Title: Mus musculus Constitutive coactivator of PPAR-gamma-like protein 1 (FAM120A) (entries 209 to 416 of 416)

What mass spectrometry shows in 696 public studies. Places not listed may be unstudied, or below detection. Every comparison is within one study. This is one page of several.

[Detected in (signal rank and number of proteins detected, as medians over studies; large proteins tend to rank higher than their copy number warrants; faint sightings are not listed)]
brain endothelial cells; rank 1400 of 3700 (6 studies, 560 to 2000)
gonadal adipose tissue; rank 1900 of 6400 (1 study)
C2C12 myotubes; rank 1400 of 3700 (4 studies, 1100 to 2300)
hippocampal CA pyramidal cell layer; rank 1400 of 3800 (1 study)
hippocampus; rank 1600 of 4800 (31 studies, middle half 1400 to 2300)
sciatic nerve; rank 1900 of 6400 (5 studies, 1500 to 2900)
gonadal white adipocytes; rank 2100 of 7600 (1 study)
sperm; rank 1500 of 4200 (1 study)
left atrium; rank 1700 of 5300 (2 studies, 1500 to 1900)
Pfa1 embryonic fibroblasts; rank 1200 of 2800 (1 study)
spinal cord; rank 1700 of 5300 (2 studies, 1400 to 2100)
ear dermis; rank 1100 of 2000 (1 study)
head; rank 1800 of 5800 (1 study)
right atrium; rank 1800 of 5500 (2 studies, 1600 to 2000)
bone marrow; rank 1600 of 4400 (4 studies, 1000 to 2300)
spermatogonia; rank 2100 of 7300 (1 study)
adipose tissue; rank 2000 of 6500 (1 study)
brown adipose tissue; rank 1700 of 4600 (9 studies, middle half 1200 to 2000)
lung neutrophils; rank 1600 of 4000 (2 studies, 800 to 2300)
pancreatic epithelial cells; rank 1800 of 5400 (1 study)
microglia; rank 1900 of 6000 (9 studies, middle half 1800 to 2500)
J774A.1 cells; rank 1900 of 5900 (1 study)
MH22a cells; rank 2000 of 6300 (1 study)
Hepa 1-6 cells; rank 2000 of 6100 (2 studies, 1300 to 2700)
bone marrow-derived macrophages (Mus musculus with Mycobacterium avium); rank 1200 of 2100 (1 study)
mixed forebrain culture; rank 1500 of 3300 (1 study)
RAW264.7 cells (Mus musculus with Streptococcus suis); rank 1400 of 2800 (1 study)
activated T cells; rank 1300 of 2300 (1 study)
aortic arch; rank 1200 of 1900 (2 studies, 850 to 1500)
cerebellum; rank 2000 of 5500 (7 studies, 1100 to 2500)
back skin dermis; rank 1100 of 1900 (1 study)
reticulocytes; rank 1300 of 2500 (1 study)
neural progenitor cells; rank 1800 of 4600 (2 studies, 850 to 2800)
γδT17 cells; rank 2100 of 6100 (1 study)
quadriceps muscle; rank 1700 of 4200 (2 studies, 1600 to 1900)
heart; rank 1800 of 4300 (20 studies, middle half 1300 to 2300)
splenic red pulp macrophages; rank 2200 of 6400 (1 study)
mIMCD-3 cells; rank 1900 of 5100 (2 studies, 780 to 3100)
embryo; rank 2100 of 5700 (1 study)
kidney (Mus musculus with Mouse kidney parvovirus); rank 1200 of 2100 (1 study)
3T3-L1 adipocytes; rank 1500 of 3000 (1 study)
EpH4 cells; rank 1200 of 1800 (1 study)
hippocampal slice culture; rank 1100 of 1700 (1 study)
frontal cortex; rank 1800 of 4200 (1 study)
Hoxb8-FL cells; rank 1400 of 2600 (1 study)
subcutaneous white adipose tissue; rank 2200 of 6100 (3 studies, 1900 to 2300)
lens; rank 1600 of 3100 (2 studies, 1200 to 2000)
dentate gyrus; rank 1800 of 3800 (2 studies, 1400 to 2200)
primary neurons; rank 2800 of 9200 (1 study)
hypothalamus; rank 2300 of 6300 (5 studies, 2000 to 4200)
Hoxb8 progenitor cells; rank 2100 of 4800 (1 study)
pre-B cells; rank 1700 of 3100 (1 study)
right ventricle; rank 2100 of 4900 (3 studies, 1600 to 2400)
left ventricle; rank 2100 of 4800 (5 studies, 1500 to 2900)
aorta; rank 2000 of 4400 (3 studies, 1200 to 2300)
mammary tumor cells; rank 1600 of 2800 (2 studies, 1500 to 1700)
testis; rank 2300 of 5900 (7 studies, 1200 to 4000)
cortical cultures (Mus musculus with Human alphaherpesvirus 1); rank 2000 of 4100 (1 study)
femur; rank 2500 of 6200 (1 study)
soleus muscle; rank 2200 of 4900 (4 studies, 1800 to 2900)
muscle; rank 1900 of 3500 (1 study)
cortex; rank 2300 of 5400 (2 studies, 2000 to 2600)
granulosa cells; rank 1800 of 3200 (1 study)
pelvis; rank 2500 of 6100 (1 study)
blood basophils; rank 1900 of 3700 (1 study)
forearm bone; rank 2500 of 6400 (1 study)
oocytes; rank 2200 of 4800 (2 studies)
CGR8 cells; rank 2500 of 6000 (1 study)
cultured hippocampal neurons; rank 2200 of 4400 (1 study)
prostate; rank 1900 of 3100 (2 studies, 1800 to 1900)
cortical cultures; rank 2200 of 4200 (1 study)
GT1-7 cells; rank 2100 of 3700 (1 study)
synovial fluid cells; rank 1900 of 3100 (1 study)
full-grown oocytes; rank 2200 of 4200 (1 study)
midbrain; rank 2500 of 5100 (1 study)
cortical GFP-negative cells; rank 2200 of 3900 (2 studies, 2100 to 2200)
Hoxb8-derived neutrophils; rank 2200 of 3900 (1 study)
embryonic stem cells; rank 2500 of 5100 (22 studies, middle half 2000 to 3000)
circle of Willis; rank 2300 of 4000 (1 study)
blastocyst; rank 2500 of 4400 (3 studies, 1500 to 3100)
skeletal muscle; rank 2800 of 5600 (4 studies, 1200 to 3000)
spleen T cells; rank 2200 of 3300 (1 study)
gastrocnemius muscle; rank 2500 of 4100 (3 studies, 2400 to 2600)
nucleus accumbens; rank 2900 of 5400 (1 study)
embryonic cerebral cortex; rank 3100 of 6200 (2 studies, 2100 to 4100)
blood myeloid cells; rank 3100 of 6000 (1 study)
muscle-tendon junction; rank 2400 of 3400 (1 study)
mammary xenograft tumor (Homo sapiens with Mus musculus); rank 3700 of 8300 (1 study)
pluripotent stem cells; rank 3600 of 7000 (1 study)
gastruloids; rank 3400 of 5500 (1 study)
round spermatids; rank 3800 of 7000 (1 study)

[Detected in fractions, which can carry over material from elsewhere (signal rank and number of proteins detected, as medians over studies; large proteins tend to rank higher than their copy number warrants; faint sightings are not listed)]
iKras PDAC cells, RNA-bound proteins (OOPS interface); rank 110 of 2200 (1 study)
embryonic fibroblasts, chromatin gradient fraction 2; rank 100 of 1900 (1 study)
neocortex, polysomes; rank 150 of 2000 (1 study)
macrophages, ribosomes; rank 140 of 1400 (1 study)
liver, extracellular matrix; rank 200 of 2800 (1 study)
bone marrow-derived dendritic cells, phagosomes; rank 220 of 2300 (1 study)
primary myoblasts, cytoplasm; rank 420 of 3800 (1 study)
brain, RNA-bound proteins (XRNAX); rank 180 of 670 (1 study)
testis, 80S ribosomes; rank 260 of 1300 (1 study)
lung, extracellular vesicles; rank 450 of 3600 (1 study)
liver, post-nuclear supernatant; rank 530 of 3800 (1 study)
pancreas, soluble fraction; rank 630 of 4000 (1 study)
C2C12 cells, nucleus; rank 770 of 5800 (1 study)
retina, membranes; rank 660 of 4200 (1 study)
C2C12 cells, cytoplasm; rank 860 of 6900 (1 study)
neocortex, 80S ribosomes; rank 500 of 2200 (1 study)
MH-S cells, extracellular vesicles; rank 690 of 4300 (1 study)
J774 macrophages, light membranes; rank 590 of 3100 (1 study)
brain, pericentric heterochromatin; rank 570 of 2800 (1 study)
intestinal organoids, mitochondria; rank 550 of 2700 (1 study)
brain, nucleus; rank 590 of 3100 (1 study)
liver, cytoplasm; rank 890 of 6600 (1 study)
brain endothelial cells, extracellular vesicles; rank 790 of 4900 (1 study)
heart left ventricle, soluble fraction; rank 690 of 3800 (1 study)
forebrain excitatory neurons, nucleus; rank 520 of 2100 (1 study)
cortical neurons, membranes; rank 510 of 1900 (1 study)
induced regulatory T cells, cell surface; rank 570 of 2400 (1 study)
mesothelial cells, cytosol; rank 920 of 4200 (1 study)
embryonic fibroblasts, membranes; rank 890 of 3700 (1 study)
heart, membranes; rank 930 of 3800 (2 studies, 720 to 1200)
iKras PDAC cells, OOPS organic phase; rank 780 of 2600 (1 study)
mesothelial cells, membranes; rank 1200 of 6000 (1 study)
liver, nucleus; rank 820 of 2800 (1 study)
retina photoreceptor segments, photoreceptor segments; rank 870 of 3000 (1 study)
bone marrow, cytoplasm; rank 1400 of 7300 (1 study)
liver, nuclear extract; rank 1300 of 6500 (1 study)
astrocytes, culture medium; rank 980 of 3400 (1 study)
small intestinal epithelial cells, cytosol; rank 1200 of 4900 (1 study)
cerebral cortex, synaptoneurosomes; rank 1600 of 8600 (1 study)
brain, membranes; rank 1100 of 4300 (2 studies, 1000 to 1300)
cerebral cortex, cytosol; rank 1700 of 8200 (1 study)
brain microvessels, microvascular fragments; rank 2100 of 9100 (1 study)
lung, nuclear extract; rank 2000 of 7400 (1 study)
kidney, nuclear extract; rank 1900 of 7200 (1 study)
hippocampus, cytosol; rank 2000 of 7800 (1 study)
striatum, synaptosomes; rank 2100 of 7800 (1 study)
bone marrow, membranes; rank 2400 of 8500 (1 study)

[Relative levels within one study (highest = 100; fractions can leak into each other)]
liver 100, kidney 69, brain 52
thymus 100, spleen 43, lung 17, kidney 9
large intestine 100, small intestine 90, stomach 80, spleen 71, down to skeletal muscle 26
paw skin 100, dorsal root ganglion 84, sciatic nerve 23, dorsal spinal cord 20
fractions of neural stem cells: cytosol 100, whole 59, nucleus 28
fractions of 4T1 cells: large extracellular vesicles 100, 2800 g pellet 88, blebbisomes 85, small extracellular vesicles 63, down to motile vesicles 14

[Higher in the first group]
blastocyst vs full-grown oocyte [blastocysts from C57BL/6J female x PWK/PhJ male mice, cultured in vitro from 8-cell embryos vs full-grown oocytes of C57BL/6J female mice]: quantified only in Blastocyst (n=2)
Compound 27 Elovl1 inhibitor (7 days) vs vehicle [membrane fraction of bone marrow cells from INR leukemic mice co-cultured with bone marrow endothelial cells]: 2× (n=3)
Citrobacter rodentium infection (14 days) vs uninfected, in Dhps floxed mice [isolated colonic epithelial cells of mice]: 1.6× (n=4)
medium from Atg7 knockout adipocytes vs medium from wild type adipocytes, both on high-fat diet [medium conditioned for 24 h by gonadal white adipose tissue adipocytes from high-fat-diet-fed mice]: 1.9× (n=4)
AAV wild-type Rbm20 vs PBS, in wild-type mice [hearts of mice]: 1.3× (n=4)
4F mini-oocytes (day 21) vs in vivo fully grown oocytes [oocyte-like cells (mini-oocytes) induced in culture from mouse embryonic stem cells vs fully grown oocytes collected from ovaries of mice]: 4.1× (n=3)
8F mini-oocytes (day 21) vs in vivo fully grown oocytes [oocyte-like cells (mini-oocytes) induced in culture from mouse embryonic stem cells vs fully grown oocytes collected from ovaries of mice]: 4.5× (n=3)
postnatal day 5 vs day 2 [oocytes isolated from mouse ovaries]: 2.4× (n=6)
24 h 2D culture of primary hepatocytes vs whole liver [primary hepatocytes isolated from liver of adult male C57BL/6NTac mice and 2D-cultured vs liver of adult male C57BL/6NTac mice]: 5.7× (n=8)
round spermatids vs late diplotene spermatocytes [sorted male germ cells from mouse testis]: 2.8× (n=3)
smooth muscle-specific LRP1 knockout vs wild type [superior mesenteric artery of 14-week-old mice]: 12× (n=4)
human aromatase overexpression (AROM+) vs wild type [testis of 11-month-old male mice]: 2.9× (n=3)
exercise training vs sedentary [triceps muscle of mice]: 2.2× (n=5)

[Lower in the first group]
trametinib plus nintedanib (3 days) vs untreated [secreted proteins in concentrated culture supernatant of mouse 9091 pancreatic cancer cells]: 1.9× (n=3)
wild-type C. rodentium-attached cells (6 dpi) vs uninfected [EpCAM+ colonic epithelial cells sorted from distal colon of C57BL/6 mice]: 1.5× (n=3)
CRM12 C. rodentium-attached cells (6 dpi) vs uninfected [EpCAM+ colonic epithelial cells sorted from distal colon of C57BL/6 mice]: 1.6× (n=3)
72 h of epiblast-like cell induction vs untreated [mouse embryonic stem cells (E14TG2a) differentiated towards epiblast-like cells]: 1.6× (n=4)
osmotic stress (sucrose 450 mosm/L, 24 h) vs control medium, both mock transfected [mouse embryonic fibroblast (MEF) cells]: 1.9× (n=5)
osmotic stress (sucrose 450 mosm/L, 24 h) vs control medium, both Bpgm knockdown [mouse embryonic fibroblast (MEF) cells]: 1.9× (n=5)
valinomycin vs vehicle [mouse NIH-3T3 fibroblasts]: 1.5× (n=3)
valinomycin with oleic acid vs valinomycin alone [mouse NIH-3T3 fibroblasts]: 4.8× (n=3)
postnatal day 15 vs day 10 [oocytes isolated from mouse ovaries]: 5.8× (n=6)
zygotene vs leptotene spermatocytes [sorted male germ cells from mouse testis]: 1.7× (n=3)
early diplotene vs late pachytene spermatocytes [sorted male germ cells from mouse testis]: 1.8× (n=3)

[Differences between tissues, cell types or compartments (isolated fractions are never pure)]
MoVes vs small EVs [extracellular vesicles from mouse 4T1 breast cancer cells]: 3.4× lower (n=3)
MoVes vs large EVs [extracellular vesicles from mouse 4T1 breast cancer cells]: 7× lower (n=3)
brain capillary fraction vs whole brain lysate [Mus musculus]: 2.3× higher (n=4)
GFP-positive interneurons vs GFP-negative cells, both sham [Mus musculus]: 1.5× higher (n=6)
dorsal spinal cord vs dorsal root ganglia [Mus musculus]: 4× lower (n=6)
kidney vs brain [Mus musculus]: 1.5× higher (n=2)
kidney vs liver, ZT4 [Mus musculus nuclear extract]: 1.6× lower (n=3)
kidney vs liver, ZT7 [Mus musculus nuclear extract]: 1.6× lower (n=3)
liver vs brain [Mus musculus]: 1.9× higher (n=2)
liver vs brain [Mus musculus]: 1.6× higher (n=2)
lung vs liver, ZT7 [Mus musculus nuclear extract]: 2.1× lower (n=3)
nucleus vs whole cell input [mouse neural stem cells]: 1.9× lower (n=4)
nucleus vs cytosol [mouse neural stem cells]: 3.4× lower (n=4)
sorted mast cells vs total peritoneal exudate cells [Mus musculus]: 1.9× lower (n=6)
outer nuclear layer vs photoreceptor segments, in control mice [Mus musculus]: 2.5× lower (n=6)
TIS vs parental cell lysate [Mus musculus T-cell blasts]: 6.2× lower (n=3)
exosomes vs parental cell lysate [Mus musculus T-cell blasts]: 14× lower (n=3)
TIS vs parental cell lysate [Mus musculus T-cell blasts]: 12× lower (n=3)
exosomes vs parental cell lysate [Mus musculus T-cell blasts]: 2.2× lower (n=3)
thymus vs spleen [Mus musculus]: 1.9× higher (n=3)

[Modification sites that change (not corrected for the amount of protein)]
S1021 phosphorylation (Q6A0A9): ruxolitinib and EPO vs EPO alone, wild-type JAK2 [mouse Ba/F3 pro-B cells expressing JAK2]: 1.9× higher (n=4)
S1021 phosphorylation (Q6A0A9): Ybx1 shRNA knockdown vs non-targeting shRNA [mouse Ba/F3 pro-B cells expressing JAK2 V617F]: 1.9× higher (n=4)
S382 phosphorylation (Q6A0A9): dexamethasone vs untreated, both insulin-stimulated [mouse 3T3-L1 adipocytes differentiated in culture]: 2× lower (n=4)
S382 phosphorylation (Q6A0A9): TNF vs untreated, both insulin-stimulated [mouse 3T3-L1 adipocytes differentiated in culture]: 1.6× lower (n=4)
S382 phosphorylation (Q6A0A9): dexamethasone vs untreated, both unstimulated [mouse 3T3-L1 adipocytes differentiated in culture]: 2.1× lower (n=4)
S382 phosphorylation (Q6A0A9): 72 h of epiblast-like cell induction vs untreated [mouse embryonic stem cells (E14TG2a) differentiated towards epiblast-like cells]: 4.5× lower (n=4)
S382 phosphorylation (Q6A0A9): pilocarpine-induced status epilepticus vs mock treatment, both 4 h after, diazepam given to both [hippocampus of adult male C57BL/6N mice]: 1.6× higher (n=4)
S382 phosphorylation (Q6A0A9): pilocarpine-induced status epilepticus vs mock treatment, both 24 h after, diazepam given to both [hippocampus of adult male C57BL/6N mice]: 1.8× higher (n=4)
S415 phosphorylation (Q6A0A9): antimycin A vs untreated, both insulin-stimulated [mouse 3T3-L1 adipocytes differentiated in culture]: 3.6× higher (n=4)
S415 phosphorylation (Q6A0A9): antimycin A vs untreated, both unstimulated [mouse 3T3-L1 adipocytes differentiated in culture]: 5.3× higher (n=4)
S433 phosphorylation (Q6A0A9): JAK2 V617F vs wild-type JAK2, both untreated [mouse Ba/F3 pro-B cells expressing JAK2]: 1.8× higher (n=4)
S433 phosphorylation (Q6A0A9): 72 h of epiblast-like cell induction vs untreated [mouse embryonic stem cells (E14TG2a) differentiated towards epiblast-like cells]: 2.4× lower (n=4)
S442 phosphorylation (Q6A0A9): JAK2 V617F vs wild-type JAK2, both untreated [mouse Ba/F3 pro-B cells expressing JAK2]: 2.5× higher (n=4)
S511 phosphorylation (Q6A0A9): Ybx1 shRNA knockdown vs non-targeting shRNA [mouse Ba/F3 pro-B cells expressing JAK2 V617F]: 2.1× higher (n=4)
S931 phosphorylation (Q6A0A9): MEK inhibitor vs DMSO [mouse Ba/F3 pro-B cells expressing JAK2 V617F]: 1.9× lower (n=4)
T426 phosphorylation (Q6A0A9): long-acting glucagon analogue vs vehicle, chow diet [liver of mice]: 1.7× lower (n=4)
T989 phosphorylation (Q6A0A9): etoposide (0.5 µM, 4 h) vs untreated [mouse embryonic stem cells grown in SILAC medium]: 4.9× lower (n=2)
Y392 phosphorylation (Q6A0A9): dexamethasone vs untreated, both insulin-stimulated [mouse 3T3-L1 adipocytes differentiated in culture]: 2.4× lower (n=4)
Y392 phosphorylation (Q6A0A9): TNF vs untreated, both insulin-stimulated [mouse 3T3-L1 adipocytes differentiated in culture]: 2.9× lower (n=4)
Y416 phosphotyrosine (Q6A0A9): Fgfr2 lacking exon 18 vs full-length Fgfr2 [mouse NMuMG mammary epithelial cells stably expressing the indicated construct]: 2.1× higher (n=3)